Title: Homo sapiens FBXW2 (F-box/WD repeat-containing protein 2) [Q9UKT8]

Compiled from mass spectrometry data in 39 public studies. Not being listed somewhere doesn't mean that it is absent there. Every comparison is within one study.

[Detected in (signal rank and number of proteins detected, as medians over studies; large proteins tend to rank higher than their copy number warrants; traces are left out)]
* choroid plexus organoids  #2000 of 6300 (1 study)
* blood  #1800 of 3400 (1 study)
* left atrium  #2400 of 5300 (1 study)
* right atrium  #2600 of 5300 (1 study)
* sperm  #3200 of 6800 (2 studies, 2900 to 3500)
* cerebral organoids  #3100 of 6100 (1 study)
* organotypic epidermis  #3400 of 6700 (1 study)
* mammary epithelial and breast cancer cell lines  #3000 of 4300 (1 study)
* blood neutrophils  #3200 of 5000 (1 study)
* left ventricle  #3300 of 5000 (1 study)
* neutrophils  #3300 of 5000 (1 study)
* MCF7 cells  #4600 of 6900 (1 study)
* A549 cells  #4500 of 6500 (1 study)
* BT-549 cells  #4700 of 7000 (1 study)
* T47D cells  #4600 of 6900 (1 study)
* SH-SY5Y cells  #5100 of 8400 (1 study)
* IMR-90 cells  #4900 of 7500 (1 study)
* kidney tubular epithelial cells  #5500 of 9200 (1 study)
* melanoma cells  #5000 of 7400 (1 study)
* glioma stem cells  #5600 of 8500 (2 studies, 4600 to 6500)
* D283 Med cells  #6100 of 9600 (1 study)
* NCI-H660 cells  #6100 of 9500 (1 study)
* PC-3 cells  #6200 of 9000 (1 study)
* HCT116 cells  #6900 of 11000 (1 study)
* Merkel cell carcinoma xenograft tumor (Homo sapiens with Mus musculus)  #6900 of 11000 (1 study)
* MDA-MB-468 cells  #7300 of 11000 (1 study)
* 1321N1 cells  #7500 of 11000 (1 study)

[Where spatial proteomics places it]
* cytosol, including cytoskeleton  MCF7 cells
* cytosol  HEK293 cells

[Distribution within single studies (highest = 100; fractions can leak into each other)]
* TALL-104 cells 100, MOLT-13 cells 85, COG-LL-394h cells 71, ALL-SIL cells 69, down to TANOUE cells 35

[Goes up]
* doxycycline-induced EWSR1-ERG knockdown vs untreated, in human CHLA-25 Ewing sarcoma cells with doxycycline-inducible EWSR1-ERG shRNA: 1.6× (n=3)
* cortical organoids (IDMA medium) vs undifferentiated iPSCs, in 10-week cortical organoids differentiated from human induced pluripotent stem cells vs human induced pluripotent stem cells (UCLiOO017-A-1 line): quantified only in IDMA organoid (n=3)
* embryoid body differentiation vs undifferentiated stem cells, in embryoid bodies differentiated from human H9 embryonic stem cells vs human H9 embryonic stem cells: 1.3× (n=3)
* Ngn2-induced neurons (18 days) vs hiPSCs, in human hiPSC-derived Ngn2-induced neurons vs human hiPSCs: 3.9× (n=2)
* day 7 of neuronal induction vs undifferentiated iPSCs, in human iPSC-derived cells carrying doxycycline-inducible NGN2, cultured feeder-free: 1.8× (n=3)
* day 14 of neuronal induction vs undifferentiated iPSCs, in human iPSC-derived cells carrying doxycycline-inducible NGN2, cultured feeder-free: 1.9× (n=3)
* day 17 of differentiation vs day 0, in human induced pluripotent stem cells differentiated into keratinocytes in culture: 1.7× (n=5)
* TGF-β1 (10 days) vs untreated, in human MCF10A cells: 1.6× (n=2)
* differentiated vs undifferentiated, wild type, in human SH-SY5Y neuroblastoma cells: quantified only in Diff WT (n=3)

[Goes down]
* riboflavin-deficient vs 1 µM riboflavin medium, 144 h, in human A375 melanoma cells: 1.5× (n=5)
* EBV infection (4 days) vs uninfected, in primary B cells isolated from human peripheral blood and cultured: 1.9× (n=3)
* CB039 (24 h) vs DMSO, in human HCT-116 colon cancer cells: 1.5× (n=4)
* DMAG-17 (3 days) vs untreated, in proliferative early-passage human IMR90 lung fibroblasts: 2× (n=3)
* iPSC 201B7 vs parental dermal fibroblasts, in human induced pluripotent stem cells 201B7 vs human dermal fibroblasts HDF1388 in culture: 2.4× (n=3)
* olaparib plus abiraterone (24 h) vs untreated, in patient-derived organoids from metastatic prostate cancer (line B110L): 1.6× (n=2)

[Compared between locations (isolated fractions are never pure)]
* nucleus vs cytosol, resting cells, in Homo sapiens CD4+ T cells: 3.9× lower (n=3)
* membrane/organelle fraction vs cytosol, resting cells, in Homo sapiens CD4+ T cells: 3.4× lower (n=3)

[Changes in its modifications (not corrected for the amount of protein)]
* K313 ubiquitylation (diGly) (Q9UKT8): FT385 (USP30 inhibitor) vs no inhibitor, both with antimycin A/oligomycin A, in human SH-SY5Y neuroblastoma cells: 16× higher (n=2)